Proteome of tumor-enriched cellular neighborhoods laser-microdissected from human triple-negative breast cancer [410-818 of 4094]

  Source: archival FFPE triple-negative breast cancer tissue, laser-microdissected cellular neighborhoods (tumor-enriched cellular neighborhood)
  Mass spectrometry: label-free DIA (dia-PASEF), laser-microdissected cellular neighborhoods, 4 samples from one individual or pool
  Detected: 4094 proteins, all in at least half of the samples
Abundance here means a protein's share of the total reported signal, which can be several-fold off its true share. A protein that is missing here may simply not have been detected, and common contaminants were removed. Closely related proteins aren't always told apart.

symbol	protein_id	protein_name	share (%)	detected_in
ACTR3	P61158	Actin-related protein 3	0.038	4/4
PFKL	P17858	ATP-dependent 6-phosphofructokinase, liver type	0.038	4/4
NARS1	O43776	Asparagine--tRNA ligase, cytoplasmic	0.038	4/4
ATP5F1C	P36542	ATP synthase F(1) complex subunit gamma, mitochondrial	0.038	4/4
SERPINA1	P01009	Alpha-1-antitrypsin	0.038	4/4
KPNB1	Q14974	Importin subunit beta-1	0.038	4/4
CDC37	Q16543	Hsp90 co-chaperone Cdc37	0.038	4/4
ARF1	P84077	ADP-ribosylation factor 1	0.038	4/4
RAB6A	P20340	Ras-related protein Rab-6A	0.038	4/4
CALR	P27797	Calreticulin	0.038	4/4
CALU	O43852	Calumenin	0.038	4/4
LMAN1	P49257	Protein ERGIC-53	0.038	4/4
PRDX4	Q13162	Peroxiredoxin-4	0.038	4/4
NOP56	O00567	Nucleolar protein 56	0.038	4/4
PSMC3	P17980	26S proteasome regulatory subunit 6A	0.038	4/4
CBX3	Q13185	Chromobox protein homolog 3	0.038	4/4
ACO2	Q99798	Aconitate hydratase, mitochondrial	0.038	4/4
SNRPD1	P62314	Small nuclear ribonucleoprotein Sm D1	0.038	4/4
LAMP2	P13473	Lysosome-associated membrane glycoprotein 2	0.038	4/4
PML	P29590	Protein PML	0.037	4/4
RHOA	P61586	Transforming protein RhoA	0.037	3/4
PGRMC2	O15173	Membrane-associated progesterone receptor component 2	0.037	4/4
STMN1	P16949	Stathmin	0.037	4/4
PRMT1	Q99873	Protein arginine N-methyltransferase 1	0.037	4/4
PEBP1	P30086	Phosphatidylethanolamine-binding protein 1	0.037	4/4
RAB10	P61026	Ras-related protein Rab-10	0.037	4/4
ILF3	Q12906	Interleukin enhancer-binding factor 3	0.037	4/4
MYL12B/MYL12A	O14950	Myosin regulatory light chain 12B	0.037	4/4
SF3B3	Q15393	Splicing factor 3B subunit 3	0.037	4/4
STT3A	P46977	Dolichyl-diphosphooligosaccharide--protein glycosyltransferase subunit STT3A	0.036	4/4
HBA1	P69905	Hemoglobin subunit alpha	0.036	4/4
HNRNPL	P14866	Heterogeneous nuclear ribonucleoprotein L	0.036	4/4
RBMX	P38159	RNA-binding motif protein, X chromosome	0.036	4/4
SNRPE	P62304	Small nuclear ribonucleoprotein E	0.036	4/4
ILF2	Q12905	Interleukin enhancer-binding factor 2	0.036	4/4
CTNNA1	P35221	Catenin alpha-1	0.036	4/4
SNU13	P55769	NHP2-like protein 1	0.036	4/4
PSMA6	P60900	Proteasome subunit alpha type-6	0.036	4/4
PSMD11	O00231	26S proteasome non-ATPase regulatory subunit 11	0.036	4/4
PARD3	Q8TEW0	Partitioning defective 3 homolog	0.036	4/4
RBP1	P09455	Retinol-binding protein 1	0.036	4/4
EPRS1	P07814	Bifunctional glutamate/proline--tRNA ligase	0.036	4/4
RPL7	P18124	Large ribosomal subunit protein uL30	0.036	4/4
ALDH2	P05091	Aldehyde dehydrogenase, mitochondrial	0.036	4/4
RUVBL2	Q9Y230	RuvB-like 2	0.036	4/4
HDGF	P51858	Hepatoma-derived growth factor	0.036	4/4
CD74	P04233	HLA class II histocompatibility antigen gamma chain	0.036	4/4
SLC2A1	P11166	Solute carrier family 2, facilitated glucose transporter member 1	0.035	4/4
APOA1	P02647	Apolipoprotein A-I	0.035	4/4
S100A8	P05109	Protein S100-A8	0.035	4/4
PSMB4	P28070	Proteasome subunit beta type-4	0.035	3/4
TRIM28	Q13263	Transcription intermediary factor 1-beta	0.035	4/4
CSE1L	P55060	Exportin-2	0.035	4/4
PLOD3	O60568	Multifunctional procollagen lysine hydroxylase and glycosyltransferase LH3	0.035	4/4
GOT1	P17174	Aspartate aminotransferase, cytoplasmic	0.035	4/4
SNRPD2	P62316	Small nuclear ribonucleoprotein Sm D2	0.035	4/4
AFG3L2	Q9Y4W6	Mitochondrial inner membrane m-AAA protease component AFG3L2	0.035	4/4
ITGB6	P18564	Integrin beta-6	0.035	4/4
TXNL1	O43396	Thioredoxin-like protein 1	0.035	4/4
PCNA	P12004	Proliferating cell nuclear antigen	0.035	4/4
HDLBP	Q00341	Vigilin	0.035	4/4
LMAN2	Q12907	Vesicular integral-membrane protein VIP36	0.035	4/4
ATP2A2	P16615	Sarcoplasmic/endoplasmic reticulum calcium ATPase 2	0.035	4/4
PPP2R1A	P30153	Serine/threonine-protein phosphatase 2A 65 kDa regulatory subunit A alpha isoform	0.034	4/4
API5	Q9BZZ5	Apoptosis inhibitor 5	0.034	4/4
TMX1	Q9H3N1	Thioredoxin-related transmembrane protein 1	0.034	4/4
IGKV3-20	P01619	Immunoglobulin kappa variable 3-20	0.034	4/4
ACP1	P24666	Low molecular weight phosphotyrosine protein phosphatase	0.034	4/4
PKP3	Q9Y446	Plakophilin-3	0.034	4/4
UGP2	Q16851	UTP--glucose-1-phosphate uridylyltransferase	0.034	4/4
RPL27	P61353	Large ribosomal subunit protein eL27	0.034	4/4
CTBP2	P56545	C-terminal-binding protein 2	0.034	4/4
FTL	P02792	Ferritin light chain	0.034	4/4
SEPTIN9	Q9UHD8	Septin-9	0.034	4/4
LAMP1	P11279	Lysosome-associated membrane glycoprotein 1	0.034	4/4
SLC25A24	Q6NUK1	Mitochondrial adenyl nucleotide antiporter SLC25A24	0.034	4/4
KHSRP	Q92945	Far upstream element-binding protein 2	0.034	4/4
G6PD	P11413	Glucose-6-phosphate 1-dehydrogenase	0.034	4/4
LYZ	P61626	Lysozyme C	0.034	4/4
GNB1	P62873	Guanine nucleotide-binding protein G(I)/G(S)/G(T) subunit beta-1	0.034	4/4
SRSF7	Q16629	Serine/arginine-rich splicing factor 7	0.033	4/4
PSMB3	P49720	Proteasome subunit beta type-3	0.033	4/4
EIF3A	Q14152	Eukaryotic translation initiation factor 3 subunit A	0.033	4/4
PSMB8	P28062	Proteasome subunit beta type-8	0.033	4/4
RPL26	P61254	Large ribosomal subunit protein uL24	0.033	4/4
IFI44L	Q53G44	Interferon-induced protein 44-like	0.033	4/4
MYH10	P35580	Myosin-10	0.033	4/4
BGN	P21810	Biglycan	0.033	4/4
FUBP1	Q96AE4	Far upstream element-binding protein 1	0.033	4/4
C4B	P0C0L5	Complement C4-B	0.033	4/4
MTPN	P58546	Myotrophin	0.033	4/4
GBP1	P32455	Guanylate-binding protein 1	0.033	4/4
DDX3X	O00571	ATP-dependent RNA helicase DDX3X	0.033	4/4
H2AC6	Q93077	Histone H2A type 1-C	0.033	4/4
SCAMP3	O14828	Secretory carrier-associated membrane protein 3	0.033	4/4
PDHA1	P08559	Pyruvate dehydrogenase E1 component subunit alpha, somatic form, mitochondrial	0.032	4/4
AHNAK2	Q8IVF2	Protein AHNAK2	0.032	4/4
SSR1	P43307	Translocon-associated protein subunit alpha	0.032	4/4
EPHX1	P07099	Epoxide hydrolase 1	0.032	4/4
TMPO	P42166	Lamina-associated polypeptide 2, isoform alpha	0.032	4/4
DYNC1H1	Q14204	Cytoplasmic dynein 1 heavy chain 1	0.032	4/4
PSMA3	P25788	Proteasome subunit alpha type-3	0.032	4/4
SERPINA3	P01011	Alpha-1-antichymotrypsin	0.032	4/4
IARS1	P41252	Isoleucine--tRNA ligase, cytoplasmic	0.032	4/4
DAD1	P61803	Dolichyl-diphosphooligosaccharide--protein glycosyltransferase subunit DAD1	0.032	4/4
LYN	P07948	Tyrosine-protein kinase Lyn	0.032	4/4
PSMB6	P28072	Proteasome subunit beta type-6	0.032	4/4
AAAS	Q9NRG9	Aladin	0.032	4/4
EMD	P50402	Emerin	0.031	4/4
BLMH	Q13867	Bleomycin hydrolase	0.031	4/4
ACAT1	P24752	Acetyl-CoA acetyltransferase, mitochondrial	0.031	4/4
DHX15	O43143	ATP-dependent RNA helicase DHX15	0.031	4/4
MTCH2	Q9Y6C9	Mitochondrial carrier homolog 2	0.031	4/4
CPNE3	O75131	Copine-3	0.031	4/4
FBN1	P35555	Fibrillin-1	0.031	4/4
SRM	P19623	Spermidine synthase	0.031	4/4
PMM2	O15305	Phosphomannomutase 2	0.031	4/4
ATP5PD	O75947	ATP synthase peripheral stalk subunit d, mitochondrial	0.031	4/4
RARS1	P54136	Arginine--tRNA ligase, cytoplasmic	0.031	4/4
IGSF8	Q969P0	Immunoglobulin superfamily member 8	0.03	4/4
RAD50	Q92878	DNA repair protein RAD50	0.03	4/4
GAA	P10253	Lysosomal alpha-glucosidase	0.03	4/4
GRPEL1	Q9HAV7	GrpE protein homolog 1, mitochondrial	0.03	3/4
ASPH	Q12797	Aspartyl/asparaginyl beta-hydroxylase	0.03	4/4
PDCD10	Q9BUL8	Programmed cell death protein 10	0.03	4/4
RNPEP	Q9H4A4	Aminopeptidase B	0.03	4/4
CYB5R1	Q9UHQ9	NADH-cytochrome b5 reductase 1	0.03	4/4
TAPBP	O15533	Tapasin	0.03	4/4
SLC25A6	P12236	ADP/ATP translocase 3	0.03	4/4
COPG1	Q9Y678	Coatomer subunit gamma-1	0.03	4/4
AZGP1	P25311	Zinc-alpha-2-glycoprotein	0.03	4/4
ACTN1	P12814	Alpha-actinin-1	0.03	4/4
SSB	P05455	Lupus La protein	0.03	4/4
NUP93	Q8N1F7	Nuclear pore complex protein Nup93	0.029	4/4
TAP1	Q03518	Antigen peptide transporter 1	0.029	4/4
GSS	P48637	Glutathione synthetase	0.029	4/4
EEF1B2	P24534	Elongation factor 1-beta	0.029	4/4
TRIM29	Q14134	Tripartite motif-containing protein 29	0.029	4/4
NIBAN2	Q96TA1	Protein Niban 2	0.029	4/4
RCN1	Q15293	Reticulocalbin-1	0.029	4/4
PSMA7	O14818	Proteasome subunit alpha type-7	0.029	4/4
TPM1	P09493	Tropomyosin alpha-1 chain	0.029	4/4
RPL29	P47914	Large ribosomal subunit protein eL29	0.029	4/4
PDXK	O00764	Pyridoxal kinase	0.029	4/4
PSMD2	Q13200	26S proteasome non-ATPase regulatory subunit 2	0.029	4/4
PLIN3	O60664	Perilipin-3	0.029	4/4
RPN2	P04844	Dolichyl-diphosphooligosaccharide--protein glycosyltransferase subunit 2	0.029	4/4
RPL35	P42766	Large ribosomal subunit protein uL29	0.029	4/4
AHNAK	Q09666	Neuroblast differentiation-associated protein AHNAK	0.029	4/4
RARRES1	P49788	Retinoic acid receptor responder protein 1	0.028	4/4
CAT	P04040	Catalase	0.028	4/4
MCM6	Q14566	DNA replication licensing factor MCM6	0.028	4/4
APMAP	Q9HDC9	Adipocyte plasma membrane-associated protein	0.028	4/4
SLIRP	Q9GZT3	SRA stem-loop-interacting RNA-binding protein, mitochondrial	0.028	4/4
PAICS	P22234	Bifunctional phosphoribosylaminoimidazole carboxylase/phosphoribosylaminoimidazole succinocarboxamide synthetase	0.028	4/4
RNF213	Q63HN8	E3 ubiquitin-protein ligase RNF213	0.028	4/4
LMNB2	Q03252	Lamin-B2	0.028	4/4
CPM	P14384	Carboxypeptidase M	0.028	4/4
HSPA2	P54652	Heat shock-related 70 kDa protein 2	0.028	4/4
IPO9	Q96P70	Importin-9	0.028	4/4
CTTN	Q14247	Src substrate cortactin	0.028	4/4
MVP	Q14764	Major vault protein	0.028	4/4
TGM2	P21980	Protein-glutamine gamma-glutamyltransferase 2	0.028	4/4
NUDCD1	Q96RS6	NudC domain-containing protein 1	0.028	4/4
SAMHD1	Q9Y3Z3	Deoxynucleoside triphosphate triphosphohydrolase SAMHD1	0.028	4/4
SF3B1	O75533	Splicing factor 3B subunit 1	0.028	4/4
FUS	P35637	RNA-binding protein FUS	0.028	4/4
NCSTN	Q92542	Nicastrin	0.028	4/4
BST2	Q10589	Bone marrow stromal antigen 2	0.028	4/4
PGLS	O95336	6-phosphogluconolactonase	0.028	4/4
NASP	P49321	Nuclear autoantigenic sperm protein	0.027	4/4
RIGI	O95786	Antiviral innate immune response receptor RIG-I	0.027	4/4
SUB1	P53999	Activated RNA polymerase II transcriptional coactivator p15	0.027	4/4
AP2S1	P53680	AP-2 complex subunit sigma	0.027	4/4
NIPSNAP1	Q9BPW8	Protein NipSnap homolog 1	0.027	4/4
GFUS	Q13630	GDP-L-fucose synthase	0.027	4/4
RALY	Q9UKM9	RNA-binding protein Raly	0.027	4/4
NHERF1	O14745	Na(+)/H(+) exchange regulatory cofactor NHE-RF1	0.027	4/4
NOMO1	Q15155	BOS complex subunit NOMO1	0.027	4/4
TIA1	P31483	Cytotoxic granule associated RNA binding protein TIA1	0.027	4/4
RPS7	P62081	Small ribosomal subunit protein eS7	0.027	4/4
KNG1	P01042	Kininogen-1	0.027	4/4
CYFIP1	Q7L576	Cytoplasmic FMR1-interacting protein 1	0.027	4/4
EIF5A	P63241	Eukaryotic translation initiation factor 5A-1	0.027	4/4
OLA1	Q9NTK5	Obg-like ATPase 1	0.027	4/4
FKBP11	Q9NYL4	Peptidyl-prolyl cis-trans isomerase FKBP11	0.027	4/4
EIF2S1	P05198	Eukaryotic translation initiation factor 2 subunit 1	0.027	4/4
YWHAH	Q04917	14-3-3 protein eta	0.027	4/4
ADAR	P55265	Double-stranded RNA-specific adenosine deaminase	0.027	4/4
ST13	P50502	Hsc70-interacting protein	0.026	4/4
GRHPR	Q9UBQ7	Glyoxylate reductase/hydroxypyruvate reductase	0.026	4/4
NUDT21	O43809	Cleavage and polyadenylation specificity factor subunit 5	0.026	4/4
DDX1	Q92499	ATP-dependent RNA helicase DDX1	0.026	4/4
RUVBL1	Q9Y265	RuvB-like 1	0.026	4/4
PYCR1	P32322	Pyrroline-5-carboxylate reductase 1, mitochondrial	0.026	4/4
PNPT1	Q8TCS8	Polyribonucleotide nucleotidyltransferase 1, mitochondrial	0.026	4/4
ECI1	P42126	Enoyl-CoA delta isomerase 1, mitochondrial	0.026	4/4
NUMA1	Q14980	Nuclear mitotic apparatus protein 1	0.026	4/4
HAT1	O14929	Histone acetyltransferase type B catalytic subunit	0.026	4/4
MCM5	P33992	DNA replication licensing factor MCM5	0.026	4/4
MAT2A	P31153	S-adenosylmethionine synthase isoform type-2	0.026	4/4
NAGK	Q9UJ70	N-acetyl-D-glucosamine kinase	0.026	4/4
SEC24C	P53992	Protein transport protein Sec24C	0.026	4/4
ATP6V1A	P38606	V-type proton ATPase catalytic subunit A	0.026	4/4
PSMC5	P62195	26S proteasome regulatory subunit 8	0.026	4/4
ARPC2	O15144	Actin-related protein 2/3 complex subunit 2	0.026	4/4
PDLIM1	O00151	PDZ and LIM domain protein 1	0.026	4/4
NIT2	Q9NQR4	Omega-amidase NIT2	0.026	4/4
SEC22B	O75396	Vesicle-trafficking protein SEC22b	0.026	4/4
LONP1	P36776	Lon protease homolog, mitochondrial	0.026	4/4
EIF3F	O00303	Eukaryotic translation initiation factor 3 subunit F	0.026	4/4
GART	P22102	Trifunctional purine biosynthetic protein adenosine-3	0.026	4/4
FIS1	Q9Y3D6	Mitochondrial fission 1 protein	0.026	4/4
ARPC5	O15511	Actin-related protein 2/3 complex subunit 5	0.026	4/4
PBXIP1	Q96AQ6	Pre-B-cell leukemia transcription factor-interacting protein 1	0.026	4/4
SF3A1	Q15459	Splicing factor 3A subunit 1	0.026	4/4
GDI1	P31150	Rab GDP dissociation inhibitor alpha	0.026	4/4
EIF6	P56537	Eukaryotic translation initiation factor 6	0.026	4/4
CLIC4	Q9Y696	Chloride intracellular channel protein 4	0.026	4/4
GLO1	Q04760	Lactoylglutathione lyase	0.026	4/4
PARP10	Q53GL7	Protein mono-ADP-ribosyltransferase PARP10	0.026	4/4
TFG	Q92734	Protein TFG	0.026	4/4
APEX1	P27695	DNA repair nuclease/redox regulator APEX1	0.026	4/4
PSMD9	O00233	26S proteasome non-ATPase regulatory subunit 9	0.026	3/4
SERPINB6	P35237	Serpin B6	0.026	4/4
SARNP	P82979	SAP domain-containing ribonucleoprotein	0.025	4/4
TARDBP	Q13148	TAR DNA-binding protein 43	0.025	4/4
MCM3	P25205	DNA replication licensing factor MCM3	0.025	4/4
EIF4A2	Q14240	Eukaryotic initiation factor 4A-II	0.025	4/4
RPL9	P32969	Large ribosomal subunit protein uL6	0.025	4/4
HSPG2	P98160	Basement membrane-specific heparan sulfate proteoglycan core protein	0.025	4/4
TWF1	Q12792	Twinfilin-1	0.025	4/4
PDK1	Q15118	[Pyruvate dehydrogenase (acetyl-transferring)] kinase isozyme 1, mitochondrial	0.025	4/4
YBX1	P67809	Y-box-binding protein 1	0.025	4/4
FBL	P22087	rRNA 2'-O-methyltransferase fibrillarin	0.025	4/4
ARF5	P84085	ADP-ribosylation factor 5	0.025	4/4
SLC25A13	Q9UJS0	Electrogenic aspartate/glutamate antiporter SLC25A13, mitochondrial	0.025	4/4
FLOT2	Q14254	Flotillin-2	0.025	4/4
TRAPPC3	O43617	Trafficking protein particle complex subunit 3	0.025	4/4
PDCD6IP	Q8WUM4	Programmed cell death 6-interacting protein	0.025	4/4
RPL28	P46779	Large ribosomal subunit protein eL28	0.025	4/4
SPINT2	O43291	Kunitz-type protease inhibitor 2	0.025	4/4
NQO1	P15559	NAD(P)H dehydrogenase [quinone] 1	0.025	4/4
NDUFA13	Q9P0J0	NADH dehydrogenase [ubiquinone] 1 alpha subcomplex subunit 13	0.025	4/4
CNP	P09543	2',3'-cyclic-nucleotide 3'-phosphodiesterase	0.025	4/4
HDHD5	Q9BXW7	Haloacid dehalogenase-like hydrolase domain-containing 5	0.025	4/4
MTA2	O94776	Metastasis-associated protein MTA2	0.025	4/4
SURF4	O15260	Surfeit locus protein 4	0.025	4/4
PSMC6	P62333	26S proteasome regulatory subunit 10B	0.025	4/4
DDX21	Q9NR30	Nucleolar RNA helicase 2	0.025	4/4
EIF3G	O75821	Eukaryotic translation initiation factor 3 subunit G	0.025	4/4
VAPB	O95292	Vesicle-associated membrane protein-associated protein B/C	0.025	4/4
SYNGR2	O43760	Synaptogyrin-2	0.025	4/4
MYL9	P24844	Myosin regulatory light polypeptide 9	0.024	4/4
GNAI3	P08754	Guanine nucleotide-binding protein G(i) subunit alpha-3	0.024	4/4
PNP	P00491	Purine nucleoside phosphorylase	0.024	4/4
PSMC2	P35998	26S proteasome regulatory subunit 7	0.024	4/4
SH3PXD2B	A1X283	SH3 and PX domain-containing protein 2B	0.024	4/4
RAB33B	Q9H082	Ras-related protein Rab-33B	0.024	4/4
BZW2	Q9Y6E2	eIF5-mimic protein 1	0.024	4/4
ATP2A3	Q93084	Sarcoplasmic/endoplasmic reticulum calcium ATPase 3	0.024	4/4
PLSCR1	O15162	Phospholipid scramblase 1	0.024	4/4
CYRIB	Q9NUQ9	CYFIP-related Rac1 interactor B	0.024	4/4
RAB5C	P51148	Ras-related protein Rab-5C	0.024	4/4
LAMC1	P11047	Laminin subunit gamma-1	0.024	4/4
ETF1	P62495	Eukaryotic peptide chain release factor subunit 1	0.024	4/4
NAPA	P54920	Alpha-soluble NSF attachment protein	0.024	4/4
FDPS	P14324	Farnesyl pyrophosphate synthase	0.024	4/4
ANP32B	Q92688	Acidic leucine-rich nuclear phosphoprotein 32 family member B	0.024	4/4
ME2	P23368	NAD-dependent malic enzyme, mitochondrial	0.024	4/4
AIFM1	O95831	Apoptosis-inducing factor 1, mitochondrial	0.024	4/4
OAS2	P29728	2'-5'-oligoadenylate synthase 2	0.024	4/4
CHMP4B	Q9H444	Charged multivesicular body protein 4b	0.024	4/4
DUSP23	Q9BVJ7	Dual specificity protein phosphatase 23	0.024	4/4
USP14	P54578	Ubiquitin carboxyl-terminal hydrolase 14	0.024	4/4
SDHB	P21912	Succinate dehydrogenase [ubiquinone] iron-sulfur subunit, mitochondrial	0.024	4/4
PTBP1	P26599	Polypyrimidine tract-binding protein 1	0.024	4/4
UBE2N	P61088	Ubiquitin-conjugating enzyme E2 N	0.023	4/4
SEC61B	P60468	Protein transport protein Sec61 subunit beta	0.023	4/4
MAPK1	P28482	Mitogen-activated protein kinase 1	0.023	4/4
SF3B2	Q13435	Splicing factor 3B subunit 2	0.023	4/4
GPD2	P43304	Glycerol-3-phosphate dehydrogenase, mitochondrial	0.023	4/4
GMPS	P49915	GMP synthase [glutamine-hydrolyzing]	0.023	4/4
AARS1	P49588	Alanine--tRNA ligase, cytoplasmic	0.023	4/4
PSMG1	O95456	Proteasome assembly chaperone 1	0.023	4/4
PSMC4	P43686	26S proteasome regulatory subunit 6B	0.023	4/4
RAB25	P57735	Ras-related protein Rab-25	0.023	3/4
FARSB	Q9NSD9	Phenylalanine--tRNA ligase beta subunit	0.023	4/4
RAP1A	P62834	Ras-related protein Rap-1A	0.023	4/4
DLAT	P10515	Dihydrolipoyllysine-residue acetyltransferase component of pyruvate dehydrogenase complex, mitochondrial	0.023	4/4
COL3A1	P02461	Collagen alpha-1(III) chain	0.023	3/4
RBM39	Q14498	RNA-binding protein 39	0.023	4/4
RPS23	P62266	Small ribosomal subunit protein uS12	0.023	4/4
MOGS	Q13724	Mannosyl-oligosaccharide glucosidase	0.023	4/4
PSMD5	Q16401	26S proteasome non-ATPase regulatory subunit 5	0.023	4/4
VAMP8	Q9BV40	Vesicle-associated membrane protein 8	0.023	4/4
CRYZ	Q08257	Quinone oxidoreductase	0.023	4/4
RAB3D	O95716	Ras-related protein Rab-3D	0.023	4/4
PUF60	Q9UHX1	Poly(U)-binding-splicing factor PUF60	0.023	4/4
RAB14	P61106	Ras-related protein Rab-14	0.023	4/4
RPS20	P60866	Small ribosomal subunit protein uS10	0.023	4/4
SEPTIN2	Q15019	Septin-2	0.023	4/4
ACADM	P11310	Medium-chain specific acyl-CoA dehydrogenase, mitochondrial	0.023	4/4
SEPTIN7	Q16181	Septin-7	0.023	4/4
LARS1	Q9P2J5	Leucine--tRNA ligase, cytoplasmic	0.023	4/4
CAPZA1	P52907	F-actin-capping protein subunit alpha-1	0.023	4/4
MAGT1	Q9H0U3	Dolichyl-diphosphooligosaccharide--protein glycosyltransferase subunit MAGT1	0.023	4/4
PLG	P00747	Plasminogen	0.023	4/4
LUC7L2	Q9Y383	Putative RNA-binding protein Luc7-like 2	0.023	4/4
PARP9	Q8IXQ6	Protein mono-ADP-ribosyltransferase PARP9	0.022	4/4
KARS1	Q15046	Lysine--tRNA ligase	0.022	4/4
UBA2	Q9UBT2	SUMO-activating enzyme subunit 2	0.022	4/4
DNAJB11	Q9UBS4	DnaJ homolog subfamily B member 11	0.022	4/4
PCMT1	P22061	Protein-L-isoaspartate(D-aspartate) O-methyltransferase	0.022	4/4
HIBCH	Q6NVY1	3-hydroxyisobutyryl-CoA hydrolase, mitochondrial	0.022	4/4
CORO1A	P31146	Coronin-1A	0.022	4/4
TNKS1BP1	Q9C0C2	182 kDa tankyrase-1-binding protein	0.022	4/4
EIF3B	P55884	Eukaryotic translation initiation factor 3 subunit B	0.022	4/4
MCAM	P43121	Cell surface glycoprotein MUC18	0.022	4/4
GNAI2	P04899	Guanine nucleotide-binding protein G(i) subunit alpha-2	0.022	4/4
PARP1	P09874	Poly [ADP-ribose] polymerase 1	0.022	4/4
MTDH	Q86UE4	Protein LYRIC	0.022	4/4
GYS1	P13807	Glycogen [starch] synthase, muscle	0.022	4/4
DSTN	P60981	Destrin	0.022	4/4
CLTA	P09496	Clathrin light chain A	0.022	3/4
NPEPPS	P55786	Puromycin-sensitive aminopeptidase	0.022	4/4
DIABLO	Q9NR28	Diablo IAP-binding mitochondrial protein	0.022	3/4
FHL2	Q14192	Four and a half LIM domains protein 2	0.022	4/4
TOMM70	O94826	Mitochondrial import receptor subunit TOM70	0.022	4/4
BUB3	O43684	Mitotic checkpoint protein BUB3	0.022	4/4
CHD4	Q14839	Chromodomain-helicase-DNA-binding protein 4	0.022	4/4
TRIM25	Q14258	E3 ubiquitin/ISG15 ligase TRIM25	0.022	4/4
UMPS	P11172	Uridine 5'-monophosphate synthase	0.022	4/4
CORO1B	Q9BR76	Coronin-1B	0.022	4/4
LRRC47	Q8N1G4	Leucine-rich repeat-containing protein 47	0.022	4/4
RANBP1	P43487	Ran-specific GTPase-activating protein	0.022	4/4
ACOT1	Q86TX2	Acyl-coenzyme A thioesterase 1	0.022	4/4
DEK	P35659	Protein DEK	0.022	4/4
ZC3HAV1	Q7Z2W4	Zinc finger CCCH-type antiviral protein 1	0.022	4/4
NDUFS1	P28331	NADH-ubiquinone oxidoreductase 75 kDa subunit, mitochondrial	0.022	4/4
HSDL2	Q6YN16	Hydroxysteroid dehydrogenase-like protein 2	0.022	4/4
NOP58	Q9Y2X3	Nucleolar protein 58	0.021	4/4
NUDT5	Q9UKK9	ADP-sugar pyrophosphatase	0.021	4/4
AHSA1	O95433	Activator of 90 kDa heat shock protein ATPase homolog 1	0.021	4/4
OGDH	Q02218	2-oxoglutarate dehydrogenase complex component E1	0.021	4/4
RSL1D1	O76021	Ribosomal L1 domain-containing protein 1	0.021	4/4
AGRN	O00468	Agrin	0.021	4/4
PAFAH1B3	Q15102	Platelet-activating factor acetylhydrolase IB subunit alpha1	0.021	4/4
NUDC	Q9Y266	Nuclear migration protein nudC	0.021	4/4
VPS4B	O75351	Vacuolar protein sorting-associated protein 4B	0.021	4/4
SNX3	O60493	Sorting nexin-3	0.021	4/4
ATP6V1E1	P36543	V-type proton ATPase subunit E 1	0.021	4/4
TMED9	Q9BVK6	Transmembrane emp24 domain-containing protein 9	0.021	4/4
SNRPA1	P09661	U2 small nuclear ribonucleoprotein A'	0.021	4/4
GFPT1	Q06210	Glutamine--fructose-6-phosphate aminotransferase [isomerizing] 1	0.021	4/4
SAR1A	Q9NR31	Small COPII coat GTPase SAR1A	0.021	4/4
LTF	P02788	Lactotransferrin	0.021	4/4
SUMO1	P63165	Small ubiquitin-related modifier 1	0.021	3/4
MCM7	P33993	DNA replication licensing factor MCM7	0.021	4/4
TRA2B	P62995	Transformer-2 protein homolog beta	0.021	4/4
CD47	Q08722	Leukocyte surface antigen CD47	0.021	3/4
AP2M1	Q96CW1	AP-2 complex subunit mu	0.021	4/4
KTN1	Q86UP2	Kinectin	0.021	4/4
ARPC1B	O15143	Actin-related protein 2/3 complex subunit 1B	0.021	4/4
VAT1	Q99536	Synaptic vesicle membrane protein VAT-1 homolog	0.021	4/4
PSPC1	Q8WXF1	Paraspeckle component 1	0.021	4/4
SBDS	Q9Y3A5	Ribosome maturation protein SBDS	0.021	4/4
UQCRC2	P22695	Cytochrome b-c1 complex subunit 2, mitochondrial	0.021	4/4
ITGB1	P05556	Integrin beta-1	0.021	4/4
MTAP	Q13126	S-methyl-5'-thioadenosine phosphorylase	0.021	4/4
DNM2	P50570	Dynamin-2	0.021	4/4
PMVK	Q15126	Phosphomevalonate kinase	0.02	4/4
COL14A1	Q05707	Collagen alpha-1(XIV) chain	0.02	4/4
OAT	P04181	Ornithine aminotransferase, mitochondrial	0.02	4/4
A0A0J9YY99	A0A0J9YY99	Ig-like domain-containing protein	0.02	4/4
CASP3	P42574	Caspase-3	0.02	3/4
PSMD6	Q15008	26S proteasome non-ATPase regulatory subunit 6	0.02	4/4
LCP1	P13796	Plastin-2	0.02	4/4
LASP1	Q14847	LIM and SH3 domain protein 1	0.02	4/4
HMGB1	P09429	High mobility group protein B1	0.02	4/4
RPS21	P63220	Small ribosomal subunit protein eS21	0.02	4/4
EWSR1	Q01844	RNA-binding protein EWS	0.02	4/4
CAP1	Q01518	Adenylyl cyclase-associated protein 1	0.02	4/4
FKBP9	O95302	Peptidyl-prolyl cis-trans isomerase FKBP9	0.02	4/4
FUBP3	Q96I24	Far upstream element-binding protein 3	0.02	4/4
PAFAH1B2	P68402	Platelet-activating factor acetylhydrolase IB subunit alpha2	0.02	4/4
AK1	P00568	Adenylate kinase isoenzyme 1	0.02	4/4
SARM1	Q6SZW1	NAD(+) hydrolase SARM1	0.02	4/4
PSMB9	P28065	Proteasome subunit beta type-9	0.02	4/4
SUGT1	Q9Y2Z0	Protein SGT1 homolog	0.02	4/4
CMPK2	Q5EBM0	UMP-CMP kinase 2, mitochondrial	0.02	4/4
EIF3L	Q9Y262	Eukaryotic translation initiation factor 3 subunit L	0.02	4/4
HNRNPA0	Q13151	Heterogeneous nuclear ribonucleoprotein A0	0.02	4/4
GET3	O43681	ATPase GET3	0.02	4/4
NCLN	Q969V3	BOS complex subunit NCLN	0.02	4/4
DKC1	O60832	H/ACA ribonucleoprotein complex subunit DKC1	0.02	4/4
EIF3K	Q9UBQ5	Eukaryotic translation initiation factor 3 subunit K	0.02	4/4
DNAJB1	P25685	DnaJ homolog subfamily B member 1	0.02	4/4
AP2A1	O95782	AP-2 complex subunit alpha-1	0.02	4/4
EIF3CL/EIF3C	B5ME19	Eukaryotic translation initiation factor 3 subunit C-like protein	0.02	4/4
GTF2I	P78347	General transcription factor II-I	0.02	4/4
KHDRBS1	Q07666	KH domain-containing, RNA-binding, signal transduction-associated protein 1	0.02	4/4
IPO5	O00410	Importin-5	0.02	4/4
A2M	P01023	Alpha-2-macroglobulin	0.02	4/4
FTH1	P02794	Ferritin heavy chain	0.019	4/4
GFM1	Q96RP9	Elongation factor G, mitochondrial	0.019	4/4
MGST2	Q99735	Microsomal glutathione S-transferase 2	0.019	4/4
SPINT1	O43278	Kunitz-type protease inhibitor 1	0.019	4/4
HIBADH	P31937	3-hydroxyisobutyrate dehydrogenase, mitochondrial	0.019	4/4